# Proteins near PHF21A (BHC80) in human HEK293T cells by BioID (rows 1–234 of 468)

PHF21A (BHC80) is a PHD-finger subunit of the LSD1–CoREST complex that binds unmethylated histone H3K4. HEK293T cells transiently expressing BirA*-PHF21A, a fusion with a promiscuous biotin ligase, were labelled with biotin, and biotinylated proteins were isolated on streptavidin. A nuclear-localised BirA* alone served as the control.

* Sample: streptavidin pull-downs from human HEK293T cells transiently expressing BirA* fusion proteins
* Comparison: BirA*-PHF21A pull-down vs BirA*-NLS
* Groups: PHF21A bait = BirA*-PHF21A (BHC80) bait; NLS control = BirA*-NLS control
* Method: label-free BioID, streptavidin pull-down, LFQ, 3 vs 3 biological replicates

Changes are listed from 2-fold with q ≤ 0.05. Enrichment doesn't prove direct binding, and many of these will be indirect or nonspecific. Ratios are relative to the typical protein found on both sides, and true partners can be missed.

Of 2563 proteins compared, 468 were enriched.

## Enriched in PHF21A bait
PHF21A: 2400x, 3/3 agree; RCOR3: 480x, 3/3 agree; NOL4: 260x, 3/3 agree; SFMBT1: 220x, 3/3 agree; RCOR1: 100x, 3/3 agree; TMF1: 90x, 3/3 agree; L3MBTL3: 70x, 3/3 agree; SAMD1: 58x, 3/3 agree; KDM1A: 47x, 3/3 agree; BICD2: 29x, 3/3 agree; CASP8AP2: 25x, 3/3 agree; ERC1: 25x, 3/3 agree; ZNF217: 25x, 3/3 agree; CIP2A: 22x, 3/3 agree; RAI14: 19x, 3/3 agree; GMEB1: 17x, 3/3 agree; HIVEP1: 17x, 3/3 agree; CENPF: 16x, 3/3 agree; CSTPP1: 15x, 3/3 agree; ZFHX3: 15x, 3/3 agree; HMG20A: 15x, 3/3 agree; ZFHX4: 14x, 3/3 agree; ZNF516: 13x, 3/3 agree; IFT74: 13x, 3/3 agree.
GABPB1: 12x, 3/3 agree; AFG3L2: 12x, 3/3 agree; MCCC2: 11x, 3/3 agree; YEATS2: 10x, 3/3 agree; ZNF592: 10x, 3/3 agree; PCM1: 10x, 3/3 agree; LUZP1: 9x, 3/3 agree; ZNF507: 8.5x, 3/3 agree; ZDBF2: 8.2x, 3/3 agree; KTN1: 8.2x, 3/3 agree; MTR: 8x, 3/3 agree; NUP62: 7.9x, 3/3 agree; TPR: 7.8x, 3/3 agree; RANBP2: 7.7x, 3/3 agree; MRTFB: 7.7x, 3/3 agree; NPAT: 7.6x, 3/3 agree; ZEB2: 7.6x, 3/3 agree; ZBTB33: 7.5x, 3/3 agree; MITF: 7.4x, 3/3 agree; C15orf39: 7.4x, 3/3 agree; SP2: 7.4x, 3/3 agree; TADA2A: 7.3x, 3/3 agree; SIN3B: 7.2x, 3/3 agree; TP53BP2: 7.1x, 3/3 agree.
GIGYF2: 7x, 3/3 agree; POLH: 7x, 3/3 agree; KEAP1: 7x, 3/3 agree; TET1: 6.9x, 3/3 agree; MYBL2: 6.9x, 3/3 agree; AGGF1: 6.8x, 3/3 agree; KNL1: 6.8x, 3/3 agree; CDKN2A: 6.7x, 3/3 agree; GMEB2: 6.5x, 3/3 agree; ZNF687: 6.5x, 3/3 agree; TFCP2: 6.5x, 3/3 agree; KAT14: 6.4x, 3/3 agree; SQSTM1: 6.3x, 3/3 agree; RNF40: 6.2x, 3/3 agree; SEC16A: 6.2x, 3/3 agree; AMOT: 6.2x, 3/3 agree; HAUS6: 6.1x, 3/3 agree; ZEB1: 6x, 3/3 agree; MRTFA: 6x, 3/3 agree; TTC28: 5.8x, 3/3 agree; ZNF746: 5.8x, 3/3 agree; ICE1: 5.8x, 3/3 agree; OBI1: 5.8x, 3/3 agree; DEAF1: 5.7x, 3/3 agree.
RREB1: 5.7x, 3/3 agree; BCORL1: 5.6x, 3/3 agree; YY1AP1: 5.5x, 3/3 agree; ZZZ3: 5.4x, 3/3 agree; FBRS: 5.4x, 3/3 agree; PPP6R1: 5.3x, 3/3 agree; RPL38: 5.3x, 3/3 agree; ATG2B: 5.3x, 3/3 agree; CRK: 5.2x, 3/3 agree; BIRC6: 5.2x, 3/3 agree; TRPS1: 5.1x, 3/3 agree; NUP160: 5.1x, 3/3 agree; CEP97: 5x, 3/3 agree; PTPN13: 4.9x, 3/3 agree; AP1M1: 4.9x, 3/3 agree; MECOM: 4.9x, 3/3 agree; DCP1A: 4.9x, 3/3 agree; AKAP1: 4.9x, 3/3 agree; RRBP1: 4.8x, 3/3 agree; KDM2B: 4.8x, 3/3 agree; FXR2: 4.7x, 3/3 agree; KIF20B: 4.7x, 3/3 agree; TBK1: 4.7x, 3/3 agree; BEND3: 4.6x, 3/3 agree.
DVL2: 4.6x, 3/3 agree; MBIP: 4.6x, 3/3 agree; UTRN: 4.6x, 3/3 agree; LRBA: 4.6x, 3/3 agree; HDAC5: 4.5x, 3/3 agree; NUP210: 4.5x, 3/3 agree; WWOX: 4.5x, 3/3 agree; NUP214: 4.4x, 3/3 agree; CLPX: 4.4x, 3/3 agree; NEK9: 4.4x, 3/3 agree; DSP: 4.4x, 3/3 agree; GNE: 4.4x, 3/3 agree; KMT2B: 4.4x, 3/3 agree; UBR5: 4.3x, 3/3 agree; CHD6: 4.3x, 3/3 agree; BACH1: 4.3x, 3/3 agree; UBR4: 4.3x, 3/3 agree; BRCA2: 4.3x, 3/3 agree; PIGK: 4.2x, 3/3 agree; SKA3: 4.1x, 3/3 agree; TRIP13: 4.1x, 3/3 agree; HMMR: 4.1x, 3/3 agree; NFIA: 4.1x, 3/3 agree; MAGED1: 4.1x, 3/3 agree.
TNPO1: 4x, 3/3 agree; IRAK1: 4x, 3/3 agree; Mitochondrial dicarboxylate carrier (B4DLN1): 4x, 3/3 agree; ZMYND8: 4x, 3/3 agree; BUB1: 4x, 3/3 agree; AIMP2: 4x, 3/3 agree; JUP: 4x, 3/3 agree; NUP88: 3.9x, 3/3 agree; GON4L: 3.8x, 3/3 agree; CARM1: 3.8x, 3/3 agree; OGT: 3.8x, 3/3 agree; TSHZ3: 3.8x, 3/3 agree; CAMK2G: 3.8x, 3/3 agree; PPFIA1: 3.8x, 3/3 agree; HDAC2: 3.7x, 3/3 agree; ZFYVE16: 3.7x, 3/3 agree; ZNF131: 3.7x, 3/3 agree; E2F6: 3.7x, 3/3 agree; APPL1: 3.7x, 3/3 agree; IRS4: 3.6x, 3/3 agree; TXNL1: 3.6x, 3/3 agree; BRD4: 3.6x, 3/3 agree; CLUH: 3.6x, 3/3 agree; TNRC6B: 3.6x, 3/3 agree.
HSF1: 3.6x, 3/3 agree; NDUFS1: 3.6x, 3/3 agree; SALL2: 3.6x, 3/3 agree; NUP188: 3.6x, 3/3 agree; CHD7: 3.6x, 3/3 agree; HDAC1: 3.6x, 3/3 agree; BUB1B: 3.5x, 3/3 agree; XPOT: 3.5x, 3/3 agree; MORC4: 3.5x, 3/3 agree; NDUFA10: 3.5x, 3/3 agree; PASK: 3.5x, 3/3 agree; USP34: 3.4x, 3/3 agree; CEP55: 3.4x, 3/3 agree; VPS35: 3.4x, 3/3 agree; PHF12: 3.4x, 3/3 agree; GAPVD1: 3.4x, 3/3 agree; ZCCHC8: 3.4x, 3/3 agree; MYH10: 3.3x, 3/3 agree; PSMC4: 3.3x, 3/3 agree.

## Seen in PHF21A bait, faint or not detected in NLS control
SRP19: 3/3 replicates; CDK5RAP2: 3/3 replicates; RCOR2: 3/3 replicates; LRRC49: 3/3 replicates; FYCO1: 3/3 replicates; RBM11: 3/3 replicates; PCNT: 3/3 replicates; ZNF574: 3/3 replicates; CEP192: 3/3 replicates; MYT1: 3/3 replicates; GCC2: 3/3 replicates; EPS15: 3/3 replicates; SHROOM1: 3/3 replicates; SOX8: 3/3 replicates; ENTR1: 3/3 replicates; ZBTB1: 3/3 replicates; NAV1: 3/3 replicates; ARHGEF10: 3/3 replicates; TPGS1: 3/3 replicates; WDR62: 3/3 replicates; HSPA6: 3/3 replicates; OFD1: 3/3 replicates; BORCS6: 3/3 replicates; CAPRIN1: 3/3 replicates; MPHOSPH9: 3/3 replicates; CCP110: 3/3 replicates; CRYBG3: 3/3 replicates; DCAF5: 3/3 replicates.
RPS27L: 3/3 replicates; GPRASP2: 3/3 replicates; RABEP1: 3/3 replicates; RGPD8: 3/3 replicates; DYNC2I1: 3/3 replicates; TRIM27: 3/3 replicates; CCDC88A: 3/3 replicates; N4BP2: 3/3 replicates; ACOT9: 3/3 replicates; DIAPH3: 3/3 replicates; CEP131: 3/3 replicates; KNTC1: 3/3 replicates; E2F7: 3/3 replicates; PEX5: 3/3 replicates; TMUB1: 3/3 replicates; NISCH: 3/3 replicates; TPM1/TPM2: 3/3 replicates; TJAP1: 3/3 replicates; PCGF6: 3/3 replicates; PIPSL: 3/3 replicates; ZFPM2: 3/3 replicates; ANKRD52: 3/3 replicates; PRDM16: 3/3 replicates; ARRB2: 3/3 replicates; DNA2: 3/3 replicates; DACH2: 3/3 replicates; MACF1: 3/3 replicates; TBKBP1: 3/3 replicates.
POM121: 3/3 replicates; MYO1B: 3/3 replicates; PANK4: 3/3 replicates; EPB41L5: 3/3 replicates; WDR41: 3/3 replicates; AP2S1: 3/3 replicates; FLNC: 3/3 replicates; ETAA1: 3/3 replicates; HAUS5: 3/3 replicates; AHR: 3/3 replicates; SALL3: 3/3 replicates; RPAP1: 3/3 replicates; NEB: 3/3 replicates; SLC25A19: 3/3 replicates; TOB2: 3/3 replicates.

Proteins enriched alongside the bait include the CoREST paralogs RCOR1, RCOR2 and RCOR3, KDM1A, and HMG20A. MBT-domain proteins SFMBT1 and L3MBTL3, SAMD1 and NOL4 are also prominent. Several cytoplasmic and centrosomal proteins also score, which may reflect labelling of the overexpressed fusion outside the nucleus.